== LOC100795409, Transmembrane protein 214-A in Glycine max [I1KRS9] ==

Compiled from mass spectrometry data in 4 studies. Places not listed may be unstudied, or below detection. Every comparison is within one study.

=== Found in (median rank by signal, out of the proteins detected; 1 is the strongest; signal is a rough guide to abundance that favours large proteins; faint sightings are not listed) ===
radicle; #390 of 3100 (1 study)
tofu; #690 of 1300 (1 study)
miso (microbial community with Glycine max); #650 of 1200 (1 study)
alternative protein food; #1500 of 4300 (1 study)
root; #2400 of 5500 (1 study)